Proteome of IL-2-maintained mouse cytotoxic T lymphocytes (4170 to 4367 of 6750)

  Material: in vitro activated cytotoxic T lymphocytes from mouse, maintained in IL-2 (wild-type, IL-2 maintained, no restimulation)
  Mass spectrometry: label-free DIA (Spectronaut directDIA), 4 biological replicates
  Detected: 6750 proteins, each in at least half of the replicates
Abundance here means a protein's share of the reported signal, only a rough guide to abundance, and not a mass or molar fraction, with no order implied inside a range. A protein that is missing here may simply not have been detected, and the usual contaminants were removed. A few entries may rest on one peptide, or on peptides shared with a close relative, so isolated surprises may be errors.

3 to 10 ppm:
  Acsl1
  Aen
  Aftph
  Agfg2
  Akap10
  Ankrd33b
  Arid1b
  Arid2
  Arid4a
  Arl6ip1
  As3mt
  Atf7ip
  Atp6ap1
  Atp6ap2
  Atp8b4
  Aven
  Bcl2l1
  Bcor
  Becn1
  Bid
  Brap
  Bst2
  Ccnh
  Cd27
  Cdc20
  Cdk12
  Cdnf
  Cenpa
  Cep170b
  Cers4
  Chchd4
  Chek1
  Chsy1
  Ckap2
  Ckap4
  Cks1b
  Cnih4
  Cnot7
  Commd4
  Commd7
  Comtd1
  Cox15
  Custos
  Cuta
  Dcaf5
  Dda1
  Dnajc17
  DSCC1
  Dynlt1
  Ebag9
  Ecd
  Eef1akmt1
  Eeig1
  Epn1
  Evi2b
  Fam133b
  Fam169b
  Fbxo3
  Fosl2
  Ftsj1
  Fyttd1
  Galnt12
  Gga2
  Ggps1
  Gng5
  Golm1
  Gosr1
  Gpatch4
  Grap
  Gtf2h3
  Gtf3a
  H2bc26
  Hdac6
  Hsd17b11
  Ifng
  Irag2
  Isca2
  Katnb1
  Kdm2b
  Kiaa2013
  Klrd1
  Ksr1
  Laptm5
  Ldah
  Lrif1
  Lyrm4
  Mcl1
  Men1
  Mfn2
  Micos13
  Mios
  Mrpl50
  Mrpl55
  Mrps10
  Mrps11
  Mrps24
  Mtmr12
  Mtnd1
  Mvb12a
  Mzt2
  Nagk
  Ncoa2
  Ndc80
  Nde1
  Ndufs6
  Nfkbib
  Nfrkb
  Nfyb
  Nqo2
  Nsmce3
  Nsrp1
  Nt5dc2
  Nucb2
  Nxt1
  Ogfod3
  Osbpl11
  Oxsm
  Pcyox1l
  Pcyt1a
  Pex13
  Pex19
  Phaf1
  Pigu
  Plek
  Poglut1
  Poglut2
  Polr1f
  Ppip5k2
  Ppox
  Ppp1r21
  Ppp3cc
  Ppp4r1
  Prkab1
  Prps1l1
  Psmb5
  Psmd10
  Pttg1ip
  Qtrt2
  Rab5b
  Rabgef1
  Raph1
  Rasef
  Reep4
  Rgs19
  Rnf123
  Rpp25l
  Rpp38
  Rps6ka5
  Rps6kb2
  Rptor
  Scaf1
  Sccpdh
  Scyl3
  Septin10
  Sgsh
  Sin3b
  Sit1
  Slc12a4
  Slc27a4
  Slc35b2
  Slc39a7
  Smad4
  Smg6
  Snupn
  Stambp
  Stk38l
  Suds3
  Synj2bp
  Sytl2
  Taco1
  Taf5l
  Tcf25
  Terf2ip
  Tma16
  Tmem11
  Tmem258
  Tnfaip8
  Tnik
  Tprg1l
  Traf2
  Traf6
  Trappc2l
  Trim24
  Trim27
  Trim32
  Trim34a
  Ube2g2
  Uhrf2
  Uprt
  Vps50
  Wdr91
  Wdsub1
  Wipi2
  Wrap53
  Wwp1
  Yipf4
  Zdhhc20
  Znf800